## LSR, Lipolysis stimulated lipoprotein receptor, Sus scrofa [F1RM78]

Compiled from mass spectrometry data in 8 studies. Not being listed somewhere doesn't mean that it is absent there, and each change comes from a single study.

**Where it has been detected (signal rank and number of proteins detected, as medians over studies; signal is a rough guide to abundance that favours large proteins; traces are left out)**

  anterior pituitary cells; no. 1500 of 6400 (1 study)
  liver; no. 2400 of 5600 (1 study)
  pancreatic ductal organoids; no. 3000 of 8300 (1 study)
  cecum; no. 2300 of 3500 (1 study)
  pancreas; no. 3100 of 6500 (2 studies, 2500 to 3700)
  endometrium; no. 3000 of 5100 (1 study)

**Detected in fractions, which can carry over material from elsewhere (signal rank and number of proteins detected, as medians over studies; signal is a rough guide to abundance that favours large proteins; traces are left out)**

  gastric parietal cells, stimulation-associated vesicles; no. 260 of 2400 (1 study)
  gastric parietal cells, tubulovesicles; no. 370 of 2400 (1 study)